lprO Lipoprotein LprO in Mycobacterium marinum

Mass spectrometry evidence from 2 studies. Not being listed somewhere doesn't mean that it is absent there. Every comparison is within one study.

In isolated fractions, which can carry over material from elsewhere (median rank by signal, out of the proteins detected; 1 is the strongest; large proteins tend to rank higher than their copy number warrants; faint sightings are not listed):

- cultured cells, cell surface [#50 of 1500 (1 study)]
- cultured cells, culture medium [#89 of 1800 (1 study)]

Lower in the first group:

- pecA/pecB/pecC triple frameshift mutant vs wild type — surface-associated protein fraction (Genapol X-080 extract) of Mycobacterium marinum cultures — 3.8× (n=3)